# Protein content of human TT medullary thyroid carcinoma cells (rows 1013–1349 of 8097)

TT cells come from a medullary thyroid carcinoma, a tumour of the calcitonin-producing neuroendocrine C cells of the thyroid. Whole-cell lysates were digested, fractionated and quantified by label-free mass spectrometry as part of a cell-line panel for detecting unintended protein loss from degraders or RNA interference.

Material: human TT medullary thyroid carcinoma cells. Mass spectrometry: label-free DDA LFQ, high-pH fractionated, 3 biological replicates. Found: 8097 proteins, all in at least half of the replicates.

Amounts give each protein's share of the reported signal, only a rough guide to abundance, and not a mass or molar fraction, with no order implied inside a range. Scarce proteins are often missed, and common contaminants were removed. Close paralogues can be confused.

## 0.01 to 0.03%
ABCF1 ATP-binding cassette sub-family F member 1 [Q8NE71]
ABHD12 Lysophosphatidylserine lipase ABHD12 [Q8N2K0]
ACACA Acetyl-CoA carboxylase 1 [Q13085]
ACBD3 Golgi resident protein GCP60 [Q9H3P7]
ACOT7 Cytosolic acyl coenzyme A thioester hydrolase [O00154]
ACSL3 Fatty acid CoA ligase Acsl3 [O95573]
ADAM10 Disintegrin and metalloproteinase domain-containing protein 10 [O14672]
ADD3 Gamma-adducin [Q9UEY8]
ADNP Activity-dependent neuroprotector homeobox protein [Q9H2P0]
ADSL Adenylosuccinate lyase [P30566]
ADSS2 Adenylosuccinate synthetase isozyme 2 [P30520]
AFDN Afadin [P55196]
AGK Acylglycerol kinase, mitochondrial [Q53H12]
AIP AH receptor-interacting protein [O00170]
AK1 Adenylate kinase isoenzyme 1 [P00568]
AK3 GTP:AMP phosphotransferase AK3, mitochondrial [Q9UIJ7]
AKAP9 A-kinase anchor protein 9 [Q99996]
ALDOC Fructose-bisphosphate aldolase C [P09972]
ALYREF THO complex subunit 4 [Q86V81]
ANP32B Acidic leucine-rich nuclear phosphoprotein 32 family member B [Q92688]
AP1M1 AP-1 complex subunit mu-1 [Q9BXS5]
AP3B2 AP-3 complex subunit beta-2 [Q13367]
ARL1 ADP-ribosylation factor-like protein 1 [P40616]
ARL8A ADP-ribosylation factor-like protein 8A [Q96BM9]
ARPC2 Actin-related protein 2/3 complex subunit 2 [O15144]
ASCC3 Activating signal cointegrator 1 complex subunit 3 [Q8N3C0]
ASPH Aspartyl/asparaginyl beta-hydroxylase [Q12797]
ATAD2 ATPase family AAA domain-containing protein 2 [Q6PL18]
ATP5ME ATP synthase F(0) complex subunit e, mitochondrial [P56385]
ATP5MF ATP synthase F(0) complex subunit f, mitochondrial [P56134]
ATP5MG ATP synthase F(0) complex subunit g, mitochondrial [O75964]
ATP6V1H V-type proton ATPase subunit H [Q9UI12]
ATRX Transcriptional regulator ATRX [P46100]
ATXN2L Ataxin-2-like protein [Q8WWM7]
BAG6 Large proline-rich protein BAG6 [P46379]
BANF1 Barrier-to-autointegration factor [O75531]
BAZ1B Tyrosine-protein kinase BAZ1B [Q9UIG0]
BLVRB Flavin reductase (NADPH) [P30043]
BMS1 Ribosome biogenesis protein BMS1 homolog [Q14692]
BROX BRO1 domain-containing protein BROX [Q5VW32]
BUB3 Mitotic checkpoint protein BUB3 [O43684]
BZW2 eIF5-mimic protein 1 [Q9Y6E2]
CAMK2D Calcium/calmodulin-dependent protein kinase type II subunit delta [Q13557]
CAPRIN1 Caprin-1 [Q14444]
CAPZA1 F-actin-capping protein subunit alpha-1 [P52907]
CAPZB F-actin-capping protein subunit beta [P47756]
CARHSP1 Calcium-regulated heat-stable protein 1 [Q9Y2V2]
CAST Calpastatin [P20810]
CCAR1 Cell division cycle and apoptosis regulator protein 1 [Q8IX12]
CDH17 Cadherin-17 [Q12864]
CDV3 Protein CDV3 homolog [Q9UKY7]
CEP170 Centrosomal protein of 170 kDa [Q5SW79]
CHERP Calcium homeostasis endoplasmic reticulum protein [Q8IWX8]
CHMP4B Charged multivesicular body protein 4b [Q9H444]
CISD2 CDGSH iron-sulfur domain-containing protein 2 [Q8N5K1]
CLPX ATP-dependent clpX-like chaperone, mitochondrial [O76031]
CLTB Clathrin light chain B [P09497]
CMPK1 UMP-CMP kinase [P30085]
CNP 2',3'-cyclic-nucleotide 3'-phosphodiesterase [P09543]
CNPY3 Protein canopy homolog 3 [Q9BT09]
COASY Bifunctional coenzyme A synthase [Q13057]
COMT Catechol O-methyltransferase [P21964]
COPS6 COP9 signalosome complex subunit 6 [Q7L5N1]
COX5B Cytochrome c oxidase subunit 5B, mitochondrial [P10606]
CPSF1 Cleavage and polyadenylation specificity factor subunit 1 [Q10570]
CPSF2 Cleavage and polyadenylation specificity factor subunit 2 [Q9P2I0]
CPSF6 Cleavage and polyadenylation specificity factor subunit 6 [Q16630]
CPT2 Carnitine O-palmitoyltransferase 2, mitochondrial [P23786]
CTBP1 C-terminal-binding protein 1 [Q13363]
CTBP2 C-terminal-binding protein 2 [P56545]
CTNNB1 Catenin beta-1 [P35222]
CTSA Lysosomal protective protein [P10619]
CTSZ Cathepsin Z [Q9UBR2]
CUL1 Cullin-1 [Q13616]
CYCS Cytochrome c [P99999]
DAP3 Small ribosomal subunit protein mS29 [P51398]
DDX19A ATP-dependent RNA helicase DDX19A [Q9NUU7]
DDX23 Probable ATP-dependent RNA helicase DDX23 [Q9BUQ8]
DDX6 Probable ATP-dependent RNA helicase DDX6 [P26196]
DHCR7 7-dehydrocholesterol reductase [Q9UBM7]
DHRS4 Dehydrogenase/reductase SDR family member 4 [Q9BTZ2]
DIDO1 Death-inducer obliterator 1 [Q9BTC0]
DMXL2 DmX-like protein 2 [Q8TDJ6]
DNAJA1 DnaJ homolog subfamily A member 1 [P31689]
DNAJA2 DnaJ homolog subfamily A member 2 [O60884]
DNAJC13 DnaJ homolog subfamily C member 13 [O75165]
DNMT1 DNA (cytosine-5)-methyltransferase 1 [P26358]
DRG1 Developmentally-regulated GTP-binding protein 1 [Q9Y295]
DYNC1LI2 Cytoplasmic dynein 1 light intermediate chain 2 [O43237]
EEF1A2 Elongation factor 1-alpha 2 [Q05639]
EEF1E1 Eukaryotic translation elongation factor 1 epsilon-1 [O43324]
EIF1 Eukaryotic translation initiation factor 1 [P41567]
EIF2A Eukaryotic translation initiation factor 2A [Q9BY44]
EIF3D Eukaryotic translation initiation factor 3 subunit D [O15371]
EIF3F Eukaryotic translation initiation factor 3 subunit F [O00303]
EIF3J Eukaryotic translation initiation factor 3 subunit J [O75822]
EIF5 Eukaryotic translation initiation factor 5 [P55010]
EMD Emerin [P50402]
EML2 Echinoderm microtubule-associated protein-like 2 [O95834]
ERC1 ELKS/Rab6-interacting/CAST family member 1 [Q8IUD2]
ERGIC1 Endoplasmic reticulum-Golgi intermediate compartment protein 1 [Q969X5]
ERLEC1 Endoplasmic reticulum lectin 1 [Q96DZ1]
EVPL Envoplakin [Q92817]
FADS2 Acyl-CoA 6-desaturase [O95864]
FAM3C Protein FAM3C [Q92520]
FAM98B Protein FAM98B [Q52LJ0]
FDPS Farnesyl pyrophosphate synthase [P14324]
FKBP1A Peptidyl-prolyl cis-trans isomerase FKBP1A [P62942]
FKBP8 Peptidyl-prolyl cis-trans isomerase FKBP8 [Q14318]
FLII Protein flightless-1 homolog [Q13045]
FUBP3 Far upstream element-binding protein 3 [Q96I24]
G6PD Glucose-6-phosphate 1-dehydrogenase [P11413]
GLB1 Beta-galactosidase [P16278]
GMDS GDP-mannose 4,6 dehydratase [O60547]
GNL2 Nucleolar GTP-binding protein 2 [Q13823]
GNPAT Dihydroxyacetone phosphate acyltransferase [O15228]
GOLGA3 Golgin subfamily A member 3 [Q08378]
GRPEL1 GrpE protein homolog 1, mitochondrial [Q9HAV7]
GSTK1 Glutathione S-transferase kappa 1 [Q9Y2Q3]
GUSB Beta-glucuronidase [P08236]
HCFC1 Host cell factor 1 [P51610]
HEATR1 HEAT repeat-containing protein 1 [Q9H583]
HLA-A HLA class I histocompatibility antigen, A alpha chain [P04439]
HMGA1 High mobility group protein HMG-I/HMG-Y [P17096]
HMGB2 High mobility group protein B2 [P26583]
HMGB3 High mobility group protein B3 [O15347]
HMGN2 Non-histone chromosomal protein HMG-17 [P05204]
HMOX2 Heme oxygenase 2 [P30519]
HPRT1 Hypoxanthine-guanine phosphoribosyltransferase [P00492]
HSPA13 Heat shock 70 kDa protein 13 [P48723]
HSPA4L Heat shock 70 kDa protein 4L [O95757]
IDE Insulin-degrading enzyme [P14735]
IDH3G Isocitrate dehydrogenase [NAD] subunit gamma, mitochondrial [P51553]
IFI16 Gamma-interferon-inducible protein 16 [Q16666]
IGSF8 Immunoglobulin superfamily member 8 [Q969P0]
INPPL1 Phosphatidylinositol 3,4,5-trisphosphate 5-phosphatase 2 [O15357]
INTS3 Integrator complex subunit 3 [Q68E01]
IPO4 Importin-4 [Q8TEX9]
IRF2BP2 Interferon regulatory factor 2-binding protein 2 [Q7Z5L9]
ISOC1 Isochorismatase domain-containing protein 1 [Q96CN7]
ISYNA1 Inositol-3-phosphate synthase 1 [Q9NPH2]
ITGB1 Integrin beta-1 [P05556]
KDM1A Lysine-specific histone demethylase 1A [O60341]
KHDRBS3 KH domain-containing, RNA-binding, signal transduction-associated protein 3 [O75525]
KIF2A Kinesin-like protein KIF2A [O00139]
KLC1 Kinesin light chain 1 [Q07866]
LASP1 LIM and SH3 domain protein 1 [Q14847]
LBR Delta(14)-sterol reductase LBR [Q14739]
LEMD3 Inner nuclear membrane protein Man1 [Q9Y2U8]
LNPEP Leucyl-cystinyl aminopeptidase [Q9UIQ6]
LSM4 U6 snRNA-associated Sm-like protein LSm4 [Q9Y4Z0]
MAGED2 Melanoma-associated antigen D2 [Q9UNF1]
MAGOHB Protein mago nashi homolog 2 [Q96A72]
MANF Mesencephalic astrocyte-derived neurotrophic factor [P55145]
MAP4 Microtubule-associated protein 4 [P27816]
MAVS Mitochondrial antiviral-signaling protein [Q7Z434]
MBOAT7 Membrane-bound acylglycerophosphatidylinositol O-acyltransferase MBOAT7 [Q96N66]
MIA2 Melanoma inhibitory activity protein 2 [Q96PC5]
MIEF2 Mitochondrial dynamics protein MID49 [Q96C03]
MRPL11 Large ribosomal subunit protein uL11m [Q9Y3B7]
MRPL15 Large ribosomal subunit protein uL15m [Q9P015]
MRPL37 Large ribosomal subunit protein mL37 [Q9BZE1]
MRPS27 Small ribosomal subunit protein mS27 [Q92552]
MRTO4 mRNA turnover protein 4 homolog [Q9UKD2]
MSH6 DNA mismatch repair protein Msh6 [P52701]
MTX1 Metaxin-1 [Q13505]
MYG1 MYG1 exonuclease [Q9HB07]
MYL6 Myosin light polypeptide 6 [P60660]
MYO18A Unconventional myosin-XVIIIa [Q92614]
MYO1B Unconventional myosin-Ib [O43795]
NAA15 N-alpha-acetyltransferase 15, NatA auxiliary subunit [Q9BXJ9]
NAGK N-acetyl-D-glucosamine kinase [Q9UJ70]
NAT10 RNA cytidine acetyltransferase [Q9H0A0]
NAV1 Neuron navigator 1 [Q8NEY1]
NCOA5 Nuclear receptor coactivator 5 [Q9HCD5]
NDUFA10 NADH dehydrogenase [ubiquinone] 1 alpha subcomplex subunit 10, mitochondrial [O95299]
NDUFA5 NADH dehydrogenase [ubiquinone] 1 alpha subcomplex subunit 5 [Q16718]
NDUFV2 NADH dehydrogenase [ubiquinone] flavoprotein 2, mitochondrial [P19404]
NENF Neudesin [Q9UMX5]
NMT1 Glycylpeptide N-tetradecanoyltransferase 1 [P30419]
NOP53 Ribosome biogenesis protein NOP53 [Q9NZM5]
NQO1 NAD(P)H dehydrogenase [quinone] 1 [P15559]
NUDC Nuclear migration protein nudC [Q9Y266]
NUP107 Nuclear pore complex protein Nup107 [P57740]
NUP62 Nuclear pore glycoprotein p62 [P37198]
NXF1 Nuclear RNA export factor 1 [Q9UBU9]
OAT Ornithine aminotransferase, mitochondrial [P04181]
OGT UDP-N-acetylglucosamine--peptide N-acetylglucosaminyltransferase 110 kDa subunit [O15294]
OS9 Protein OS-9 [Q13438]
OXCT1 Succinyl-CoA:3-ketoacid coenzyme A transferase 1, mitochondrial [P55809]
P4HA1 Prolyl 4-hydroxylase subunit alpha-1 [P13674]
PAK2 Serine/threonine-protein kinase PAK 2 [Q13177]
PCBD1 Pterin-4-alpha-carbinolamine dehydratase [P61457]
PCSK2 Neuroendocrine convertase 2 [P16519]
PDCD5 Programmed cell death protein 5 [O14737]
PDS5A Sister chromatid cohesion protein PDS5 homolog A [Q29RF7]
PDXDC1 Pyridoxal-dependent decarboxylase domain-containing protein 1 [Q6P996]
PEPD Xaa-Pro dipeptidase [P12955]
PFDN6 Prefoldin subunit 6 [O15212]
PGAM5 Serine/threonine-protein phosphatase PGAM5, mitochondrial [Q96HS1]
PGAP1 GPI inositol-deacylase [Q75T13]
PGLS 6-phosphogluconolactonase [O95336]
PGM1 Phosphoglucomutase-1 [P36871]
PGRMC1 Membrane-associated progesterone receptor component 1 [O00264]
PICALM Phosphatidylinositol-binding clathrin assembly protein [Q13492]
PLOD1 Procollagen-lysine,2-oxoglutarate 5-dioxygenase 1 [Q02809]
PLXNB2 Plexin-B2 [O15031]
PMPCA Mitochondrial-processing peptidase subunit alpha [Q10713]
PNP Purine nucleoside phosphorylase [P00491]
PPCS Phosphopantothenate--cysteine ligase [Q9HAB8]
PPM1G Protein phosphatase 1G [O15355]
PPP1R12A Protein phosphatase 1 regulatory subunit 12A [O14974]
PPP5C Serine/threonine-protein phosphatase 5 [P53041]
PREB Guanine nucleotide-exchange factor SEC12 [Q9HCU5]
PRMT5 Protein arginine N-methyltransferase 5 [O14744]
PRP4K Serine/threonine-protein kinase PRP4 homolog [Q13523]
PRPF31 U4/U6 small nuclear ribonucleoprotein Prp31 [Q8WWY3]
PRPF40A Pre-mRNA-processing factor 40 homolog A [O75400]
PRPF6 Pre-mRNA-processing factor 6 [O94906]
PRRC2A Protein PRRC2A [P48634]
PSIP1 PC4 and SFRS1-interacting protein [O75475]
PSMB6 Proteasome subunit beta type-6 [P28072]
PSMD14 26S proteasome non-ATPase regulatory subunit 14 [O00487]
PSMD8 26S proteasome non-ATPase regulatory subunit 8 [P48556]
PYCR2 Pyrroline-5-carboxylate reductase 2 [Q96C36]
RAB3D Ras-related protein Rab-3D [O95716]
RAB3GAP2 Rab3 GTPase-activating protein non-catalytic subunit [Q9H2M9]
RAD23A UV excision repair protein RAD23 homolog A [P54725]
RANBP1 Ran-specific GTPase-activating protein [P43487]
RAVER1 Ribonucleoprotein PTB-binding 1 [Q8IY67]
RCC1 Regulator of chromosome condensation [P18754]
RCC2 Protein RCC2 [Q9P258]
RCN1 Reticulocalbin-1 [Q15293]
RDH11 Retinol dehydrogenase 11 [Q8TC12]
RECQL ATP-dependent DNA helicase Q1 [P46063]
REEP5 Receptor expression-enhancing protein 5 [Q00765]
RIF1 Telomere-associated protein RIF1 [Q5UIP0]
RNF20 E3 ubiquitin-protein ligase BRE1A [Q5VTR2]
RNF213 E3 ubiquitin-protein ligase RNF213 [Q63HN8]
RNF40 E3 ubiquitin-protein ligase BRE1B [O75150]
RO60 RNA-binding protein RO60 [P10155]
RPA1 Replication protein A 70 kDa DNA-binding subunit [P27694]
RPL19 Large ribosomal subunit protein eL19 [P84098]
RPL22 Large ribosomal subunit protein eL22 [P35268]
RPL23A Large ribosomal subunit protein uL23 [P62750]
RPL26 Large ribosomal subunit protein uL24 [P61254]
RPL30 Large ribosomal subunit protein eL30 [P62888]
RPL31 Large ribosomal subunit protein eL31 [P62899]
RPL9 Large ribosomal subunit protein uL6 [P32969]
RPRD1B Regulation of nuclear pre-mRNA domain-containing protein 1B [Q9NQG5]
RPS15A Small ribosomal subunit protein uS8 [P62244]
RPS21 Small ribosomal subunit protein eS21 [P63220]
RPS27 Small ribosomal subunit protein eS27 [P42677]
RTN1 Reticulon-1 [Q16799]
SACM1L Phosphatidylinositol-3-phosphatase SAC1 [Q9NTJ5]
SALL2 Sal-like protein 2 [Q9Y467]
SARS1 Serine--tRNA ligase, cytoplasmic [P49591]
SART3 Spliceosome associated factor 3, U4/U6 recycling protein [Q15020]
SBDS Ribosome maturation protein SBDS [Q9Y3A5]
SEC11A Signal peptidase complex catalytic subunit SEC11A [P67812]
SEC62 Translocation protein SEC62 [Q99442]
SEL1L Protein sel-1 homolog 1 [Q9UBV2]
SEZ6 Seizure protein 6 homolog [Q53EL9]
SFTPB Pulmonary surfactant-associated protein B [P07988]
SHTN1 Shootin-1 [A0MZ66]
SIN3A Paired amphipathic helix protein Sin3a [Q96ST3]
SKIC3 Superkiller complex protein 3 [Q6PGP7]
SKIC8 Superkiller complex protein 8 [Q9GZS3]
SLC1A5 Neutral amino acid transporter B(0) [Q15758]
SLC25A1 Tricarboxylate transport protein, mitochondrial [P53007]
SLC25A10 Mitochondrial dicarboxylate carrier [Q9UBX3]
SLC25A24 Mitochondrial adenyl nucleotide antiporter SLC25A24 [Q6NUK1]
SLIRP SRA stem-loop-interacting RNA-binding protein, mitochondrial [Q9GZT3]
SLIT1 Slit homolog 1 protein [O75093]
SLTM SAFB-like transcription modulator [Q9NWH9]
SMARCA1 SWI/SNF-related matrix-associated actin-dependent regulator of chromatin subfamily A member 1 [P28370]
SMC2 Structural maintenance of chromosomes protein 2 [O95347]
SMC4 Structural maintenance of chromosomes protein 4 [Q9NTJ3]
SNRPB Small nuclear ribonucleoprotein-associated proteins B and B' [P14678]
SNRPD2 Small nuclear ribonucleoprotein Sm D2 [P62316]
SNU13 NHP2-like protein 1 [P55769]
SNX5 Sorting nexin-5 [Q9Y5X3]
SNX6 Sorting nexin-6 [Q9UNH7]
SOD2 Superoxide dismutase [Mn], mitochondrial [P04179]
SORL1 Sortilin-related receptor [Q92673]
SPINT1 Kunitz-type protease inhibitor 1 [O43278]
SPR Sepiapterin reductase [P35270]
SQLE Squalene monooxygenase [Q14534]
SRP54 Signal recognition particle subunit SRP54 [P61011]
SRP72 Signal recognition particle subunit SRP72 [O76094]
SSR3 Translocon-associated protein subunit gamma [Q9UNL2]
STAT1 Signal transducer and activator of transcription 1-alpha/beta [P42224]
STAU1 Double-stranded RNA-binding protein Staufen homolog 1 [O95793]
STIM1 Stromal interaction molecule 1 [Q13586]
SUMO1 Small ubiquitin-related modifier 1 [P63165]
SUN1 SUN domain-containing protein 1 [O94901]
SUN2 SUN domain-containing protein 2 [Q9UH99]
SUPT5H Transcription elongation factor SPT5 [O00267]
SUPT6H Transcription elongation factor SPT6 [Q7KZ85]
TAF15 TATA-binding protein-associated factor 2N [Q92804]
TARS1 Threonine--tRNA ligase 1, cytoplasmic [P26639]
TBRG4 FAST kinase domain-containing protein 4 [Q969Z0]
TCEA1 Transcription elongation factor A protein 1 [P23193]
TCERG1 Transcription elongation regulator 1 [O14776]
TCOF1 Treacle protein [Q13428]
TENM4 Teneurin-4 [Q6N022]
TIMM50 Mitochondrial import inner membrane translocase subunit TIM50 [Q3ZCQ8]
TMEM205 Transmembrane protein 205 [Q6UW68]
TMT1A Thiol S-methyltransferase TMT1A [Q9H8H3]
TNPO1 Transportin-1 [Q92973]
TOMM40 Mitochondrial import receptor subunit TOM40 homolog [O96008]
TPD52L2 Tumor protein D54 [O43399]
TRIM25 E3 ubiquitin/ISG15 ligase TRIM25 [Q14258]
TRIP12 E3 ubiquitin-protein ligase TRIP12 [Q14669]
TRMT10C tRNA methyltransferase 10 homolog C [Q7L0Y3]
TRRAP Transformation/transcription domain-associated protein [Q9Y4A5]
TSPYL5 Testis-specific Y-encoded-like protein 5 [Q86VY4]
TTLL12 Tubulin--tyrosine ligase-like protein 12 [Q14166]
TXNDC17 Thioredoxin domain-containing protein 17 [Q9BRA2]
TXNRD1 Thioredoxin reductase 1, cytoplasmic [Q16881]
U2SURP U2 snRNP-associated SURP motif-containing protein [O15042]
UBE2I SUMO-conjugating enzyme UBC9 [P63279]
UBE2K Ubiquitin-conjugating enzyme E2 K [P61086]
UBTF Nucleolar transcription factor 1 [P17480]
VAMP3 Vesicle-associated membrane protein 3 [Q15836]
VAPA Vesicle-associated membrane protein-associated protein A [Q9P0L0]
VBP1 Prefoldin subunit 3 [P61758]
VPS45 Vacuolar protein sorting-associated protein 45 [Q9NRW7]
VTA1 Vacuolar protein sorting-associated protein VTA1 homolog [Q9NP79]
VWA8 von Willebrand factor A domain-containing protein 8 [A3KMH1]
WBP11 WW domain-binding protein 11 [Q9Y2W2]
XPNPEP1 Xaa-Pro aminopeptidase 1 [Q9NQW7]
XPO5 Exportin-5 [Q9HAV4]
XPO7 Exportin-7 [Q9UIA9]
YWHAB 14-3-3 protein beta/alpha [P31946]
ZC3H14 Zinc finger CCCH domain-containing protein 14 [Q6PJT7]
ZNF512 Zinc finger protein 512 [Q96ME7]